## AVNLA – Avenin-like a1, Triticum aestivum

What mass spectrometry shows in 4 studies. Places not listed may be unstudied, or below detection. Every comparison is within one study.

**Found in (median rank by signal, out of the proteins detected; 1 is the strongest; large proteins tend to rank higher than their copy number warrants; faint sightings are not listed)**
- sourdough bread (microbial community with Triticum aestivum); #27 of 1800 (1 study)
- sourdough (microbial community with Triticum aestivum); #41 of 2500 (1 study)
- yeast bread (Triticum aestivum with Saccharomyces cerevisiae); #33 of 1400 (1 study)
- wheat flour; #49 of 1900 (1 study)

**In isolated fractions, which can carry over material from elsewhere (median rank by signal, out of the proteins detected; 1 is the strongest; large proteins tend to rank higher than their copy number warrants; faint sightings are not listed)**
- grain, chloroform-methanol extract; #11 of 85 (1 study)
- grain flour, albumin/globulin extract; #45 of 530 (1 study)
- grain flour, salt-soluble albumin and globulin extract; #34 of 180 (1 study)